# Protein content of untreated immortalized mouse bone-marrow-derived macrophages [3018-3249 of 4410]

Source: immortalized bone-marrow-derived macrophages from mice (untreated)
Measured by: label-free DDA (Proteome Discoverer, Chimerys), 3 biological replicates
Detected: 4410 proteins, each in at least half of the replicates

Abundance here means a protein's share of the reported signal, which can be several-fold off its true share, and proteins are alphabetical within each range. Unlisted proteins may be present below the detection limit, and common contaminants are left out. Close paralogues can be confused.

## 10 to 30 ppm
{"gene name": "Abcc1", "accession": "O35379"}
{"gene name": "Abi3", "accession": "Q8BYZ1"}
{"gene name": "Acbd5", "accession": "Q5XG73"}
{"gene name": "Acot8", "accession": "P58137"}
{"gene name": "Acp6", "accession": "Q8BP40"}
{"gene name": "Adnp", "accession": "Q9Z103"}
{"gene name": "Adrm1", "accession": "Q9JKV1"}
{"gene name": "Ahsa2", "accession": "Q8N9S3"}
{"gene name": "Aldh4a1", "accession": "Q8CHT0"}
{"gene name": "Alox5ap", "accession": "P30355"}
{"gene name": "Anapc2", "accession": "Q8BZQ7"}
{"gene name": "Anapc7", "accession": "Q9WVM3"}
{"gene name": "Ankrd13a", "accession": "Q80UP5"}
{"gene name": "Arhgap12", "accession": "Q8C0D4"}
{"gene name": "Arhgap31", "accession": "A6X8Z5"}
{"gene name": "Arl6ip5", "accession": "Q8R5J9"}
{"gene name": "Armt1", "accession": "A6H630"}
{"gene name": "Atl3", "accession": "Q91YH5"}
{"gene name": "Babam1", "accession": "Q3UI43"}
{"gene name": "Bckdk", "accession": "O55028"}
{"gene name": "Bles03", "accession": "Q8VD62"}
{"gene name": "Blnk", "accession": "Q9QUN3"}
{"gene name": "Bloc1s5", "accession": "Q8R015"}
{"gene name": "Bsdc1", "accession": "Q80Y55"}
{"gene name": "Calcoco1", "accession": "Q8CGU1"}
{"gene name": "Capn7", "accession": "Q9R1S8"}
{"gene name": "Cars2", "accession": "Q8BYM8"}
{"gene name": "Casp6", "accession": "O08738"}
{"gene name": "Casp9", "accession": "Q8C3Q9"}
{"gene name": "Ccdc124", "accession": "Q9D8X2"}
{"gene name": "Ccnd1", "accession": "P25322"}
{"gene name": "Ccnt1", "accession": "Q9QWV9"}
{"gene name": "Cd48", "accession": "P18181"}
{"gene name": "Cdc34", "accession": "Q8CFI2"}
{"gene name": "Cdk14", "accession": "O35495"}
{"gene name": "Cdkn2aipnl", "accession": "Q9D211"}
{"gene name": "Cebpb", "accession": "P28033"}
{"gene name": "Cenpv", "accession": "Q9CXS4"}
{"gene name": "Cep43", "accession": "Q66JX5"}
{"gene name": "Chchd5", "accession": "Q9CQP3"}
{"gene name": "Chd1", "accession": "P40201"}
{"gene name": "Cnot11", "accession": "Q9CWN7"}
{"gene name": "Commd6", "accession": "Q3V4B5"}
{"gene name": "Cops7b", "accession": "Q8BV13"}
{"gene name": "Crot", "accession": "Q9DC50"}
{"gene name": "Ctbs", "accession": "Q8R242"}
{"gene name": "Ctnna1", "accession": "P26231"}
{"gene name": "Ctr9", "accession": "Q62018"}
{"gene name": "Ctu1", "accession": "Q99J10"}
{"gene name": "Dars2", "accession": "Q8BIP0"}
{"gene name": "Dcaf8", "accession": "Q8N7N5"}
{"gene name": "Dctn4", "accession": "Q8CBY8"}
{"gene name": "Ddx10", "accession": "Q80Y44"}
{"gene name": "Ddx49", "accession": "Q4FZF3"}
{"gene name": "Decr1", "accession": "Q9CQ62"}
{"gene name": "Dhrs11", "accession": "Q3U0B3"}
{"gene name": "Dnajc10", "accession": "Q9DC23"}
{"gene name": "Dock1", "accession": "Q8BUR4"}
{"gene name": "Dock4", "accession": "P59764"}
{"gene name": "Dok1", "accession": "P97465"}
{"gene name": "Dph5", "accession": "Q9CWQ0"}
{"gene name": "Dvl2", "accession": "Q60838"}
{"gene name": "Edc3", "accession": "Q8K2D3"}
{"gene name": "Eef1a2", "accession": "P62631"}
{"gene name": "Eef1akmt2", "accession": "Q9D853"}
{"gene name": "Egln1", "accession": "Q91YE3"}
{"gene name": "Ercc6l", "accession": "Q8BHK9"}
{"gene name": "Ergic1", "accession": "Q9DC16"}
{"gene name": "Esyt1", "accession": "Q3U7R1"}
{"gene name": "Ethe1", "accession": "Q9DCM0"}
{"gene name": "F8a1", "accession": "Q00558"}
{"gene name": "Fanci", "accession": "Q8K368"}
{"gene name": "Fbxo22", "accession": "Q78JE5"}
{"gene name": "Fcf1", "accession": "Q9CTH6"}
{"gene name": "Fes", "accession": "P16879"}
{"gene name": "Fgd2", "accession": "Q8BY35"}
{"gene name": "Fli1", "accession": "P26323"}
{"gene name": "Fmr1", "accession": "P35922"}
{"gene name": "Foxk1", "accession": "P42128"}
{"gene name": "Gabpb2", "accession": "P81069"}
{"gene name": "Gcc1", "accession": "Q9D4H2"}
{"gene name": "Gcc2", "accession": "Q8CHG3"}
{"gene name": "Gfer", "accession": "P56213"}
{"gene name": "Gga3", "accession": "Q8BMI3"}
{"gene name": "Glmn", "accession": "Q8BZM1"}
{"gene name": "Gnl1", "accession": "P36916"}
{"gene name": "Gpalpp1", "accession": "Q69ZC8"}
{"gene name": "Gtf2h1", "accession": "Q9DBA9"}
{"gene name": "Haus3", "accession": "Q8QZX2"}
{"gene name": "Hdhd2", "accession": "Q3UGR5"}
{"gene name": "Heatr6", "accession": "Q6P1G0"}
{"gene name": "Hemk2", "accession": "Q6SKR2"}
{"gene name": "Herc2", "accession": "Q4U2R1"}
{"gene name": "Hgh1", "accession": "Q8C3I8"}
{"gene name": "Hint2", "accession": "Q9D0S9"}
{"gene name": "Igf2bp2", "accession": "Q5SF07"}
{"gene name": "Ikzf1", "accession": "Q03267"}
{"gene name": "Ints10", "accession": "Q8K2A7"}
{"gene name": "Irak2", "accession": "Q8CFA1"}
{"gene name": "Itprid2", "accession": "Q922B9"}
{"gene name": "Ivns1abp", "accession": "Q920Q8"}
{"gene name": "Iws1", "accession": "Q8C1D8"}
{"gene name": "Jak1", "accession": "P52332"}
{"gene name": "Jmjd1c", "accession": "Q69ZK6"}
{"gene name": "Kifbp", "accession": "Q6ZPU9"}
{"gene name": "Kpna1", "accession": "Q60960"}
{"gene name": "Lbr", "accession": "Q3U9G9"}
{"gene name": "Ldlrap1", "accession": "Q8C142"}
{"gene name": "Lman1", "accession": "Q9D0F3"}
{"gene name": "Lpp", "accession": "Q8BFW7"}
{"gene name": "Lrch1", "accession": "P62046"}
{"gene name": "Lsm1", "accession": "Q8VC85"}
{"gene name": "Luzp1", "accession": "Q8R4U7"}
{"gene name": "Man2c1", "accession": "Q91W89"}
{"gene name": "Maoa", "accession": "Q64133"}
{"gene name": "Map7d1", "accession": "A2AJI0"}
{"gene name": "Mark2", "accession": "Q05512"}
{"gene name": "Mcrip1", "accession": "Q3UGS4"}
{"gene name": "Med16", "accession": "Q6PGF3"}
{"gene name": "Mien1", "accession": "Q9CQ86"}
{"gene name": "Mitd1", "accession": "Q8VDV8"}
{"gene name": "Mpeg1", "accession": "A1L314"}
{"gene name": "Mpi", "accession": "Q924M7"}
{"gene name": "Mprip", "accession": "P97434"}
{"gene name": "Mrpl18", "accession": "Q9CQL5"}
{"gene name": "Mrpl27", "accession": "Q99N92"}
{"gene name": "Mrpl3", "accession": "Q99N95"}
{"gene name": "Mrpl53", "accession": "Q9D1H8"}
{"gene name": "Mrps11", "accession": "Q9DCA2"}
{"gene name": "Mrps18b", "accession": "Q99N84"}
{"gene name": "Mrps2", "accession": "Q924T2"}
{"gene name": "Msi2", "accession": "Q920Q6"}
{"gene name": "Mtfr1l", "accession": "Q9CWE0"}
{"gene name": "Mtmr3", "accession": "Q8K296"}
{"gene name": "Mtr", "accession": "A6H5Y3"}
{"gene name": "Naa35", "accession": "Q6PHQ8"}
{"gene name": "Nbeal2", "accession": "Q6ZQA0"}
{"gene name": "Ncstn", "accession": "P57716"}
{"gene name": "Ndrg3", "accession": "Q9QYF9"}
{"gene name": "Nelfe", "accession": "P19426"}
{"gene name": "Nenf", "accession": "Q9CQ45"}
{"gene name": "Nkrf", "accession": "Q8BY02"}
{"gene name": "Nop9", "accession": "Q8BMC4"}
{"gene name": "Nptn", "accession": "P97300"}
{"gene name": "Nudt19", "accession": "P11930"}
{"gene name": "Nudt3", "accession": "Q9JI46"}
{"gene name": "Osbpl3", "accession": "Q9DBS9"}
{"gene name": "P4ha2", "accession": "Q60716"}
{"gene name": "Parp4", "accession": "E9PYK3"}
{"gene name": "Paxbp1", "accession": "P58501"}
{"gene name": "Pccb", "accession": "Q99MN9"}
{"gene name": "Pdcd11", "accession": "Q6NS46"}
{"gene name": "Pdk1", "accession": "Q8BFP9"}
{"gene name": "Pdpk1", "accession": "Q9Z2A0"}
{"gene name": "Pex1", "accession": "Q5BL07"}
{"gene name": "Pfkfb4", "accession": "Q6DTY7"}
{"gene name": "Pgpep1", "accession": "Q9ESW8"}
{"gene name": "Pi4kb", "accession": "Q8BKC8"}
{"gene name": "Pik3c2a", "accession": "Q61194"}
{"gene name": "Plcb3", "accession": "P51432"}
{"gene name": "Plin2", "accession": "P43883"}
{"gene name": "Polr1e", "accession": "Q8K202"}
{"gene name": "Polr2d", "accession": "Q9D7M8"}
{"gene name": "Pon3", "accession": "Q62087"}
{"gene name": "Prex1", "accession": "Q69ZK0"}
{"gene name": "Prrc2a", "accession": "Q7TSC1"}
{"gene name": "Ptgr2", "accession": "Q8VDQ1"}
{"gene name": "Ptpn9", "accession": "O35239"}
{"gene name": "Ptrh2", "accession": "Q8R2Y8"}
{"gene name": "Pts", "accession": "Q9R1Z7"}
{"gene name": "Pus1", "accession": "Q9WU56"}
{"gene name": "Qtrt1", "accession": "Q9JMA2"}
{"gene name": "Qtrt2", "accession": "B8ZXI1"}
{"gene name": "Rab4b", "accession": "Q91ZR1"}
{"gene name": "Rabgef1", "accession": "Q9JM13"}
{"gene name": "Rala", "accession": "P63321"}
{"gene name": "Rasa2", "accession": "P58069"}
{"gene name": "Rassf4", "accession": "Q8CB96"}
{"gene name": "Rbck1", "accession": "Q9WUB0"}
{"gene name": "Rbm19", "accession": "Q8R3C6"}
{"gene name": "Rbsn", "accession": "Q80Y56"}
{"gene name": "Rnasel", "accession": "Q05921"}
{"gene name": "Rnf126", "accession": "Q91YL2"}
{"gene name": "Rpap1", "accession": "Q80TE0"}
{"gene name": "Rptor", "accession": "Q8K4Q0"}
{"gene name": "RtcA", "accession": "Q9D7H3"}
{"gene name": "Rtf2", "accession": "Q99K95"}
{"gene name": "Samsn1", "accession": "P57725"}
{"gene name": "Sdf4", "accession": "Q61112"}
{"gene name": "Seh1l", "accession": "Q8R2U0"}
{"gene name": "Selenof", "accession": "Q9ERR7"}
{"gene name": "Septin6", "accession": "Q9R1T4"}
{"gene name": "Sfswap", "accession": "Q3USH5"}
{"gene name": "Sh3kbp1", "accession": "Q8R550"}
{"gene name": "Slc25a11", "accession": "Q9CR62"}
{"gene name": "Slc25a12", "accession": "Q8BH59"}
{"gene name": "Sltm", "accession": "Q8CH25"}
{"gene name": "Smarcb1", "accession": "Q9Z0H3"}
{"gene name": "Snrpc", "accession": "Q62241"}
{"gene name": "Sos1", "accession": "Q62245"}
{"gene name": "Sphk2", "accession": "Q9JIA7"}
{"gene name": "Stn1", "accession": "Q8K2X3"}
{"gene name": "Strn4", "accession": "P58404"}
{"gene name": "Sumf2", "accession": "Q8BPG6"}
{"gene name": "Tbck", "accession": "Q8BM85"}
{"gene name": "Telo2", "accession": "Q9DC40"}
{"gene name": "Thoc2", "accession": "B1AZI6"}
{"gene name": "Tlk1", "accession": "Q8C0V0"}
{"gene name": "Tlk2", "accession": "O55047"}
{"gene name": "Tmem176b", "accession": "Q9R1Q6"}
{"gene name": "Tmem63a", "accession": "Q91YT8"}
{"gene name": "Toe1", "accession": "Q9D2E2"}
{"gene name": "Tomm40", "accession": "Q9QYA2"}
{"gene name": "Trappc1", "accession": "Q5NCF2"}
{"gene name": "Trappc10", "accession": "Q3TLI0"}
{"gene name": "Trappc4", "accession": "Q9ES56"}
{"gene name": "Trrap", "accession": "Q80YV3"}
{"gene name": "Tsr2", "accession": "Q8C8T8"}
{"gene name": "Tubal3", "accession": "Q3UX10"}
{"gene name": "Tubg1", "accession": "P83887"}
{"gene name": "Ube2g2", "accession": "P60605"}
{"gene name": "Ube2l6", "accession": "Q9QZU9"}
{"gene name": "Uvrag", "accession": "Q8K245"}
{"gene name": "Vamp4", "accession": "O70480"}
{"gene name": "Wbp2", "accession": "P97765"}
{"gene name": "Wdfy3", "accession": "Q6VNB8"}
{"gene name": "Wdr7", "accession": "Q920I9"}
{"gene name": "Wtap", "accession": "Q9ER69"}
{"gene name": "Yju2", "accession": "Q9D6J3"}
{"gene name": "Zfand6", "accession": "Q9DCH6"}
{"gene name": "Znf106", "accession": "O88466"}
{"gene name": "Zwilch", "accession": "Q8R060"}